Title: GLA (Alpha-galactosidase) in Felis catus

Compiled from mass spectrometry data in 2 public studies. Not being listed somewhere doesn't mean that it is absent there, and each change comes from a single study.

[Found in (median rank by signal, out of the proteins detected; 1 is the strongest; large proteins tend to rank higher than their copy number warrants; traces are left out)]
  oocytes: #180 of 3200 (1 study)
  renal cortex: #920 of 2600 (1 study)
  renal medulla: #1100 of 2400 (1 study)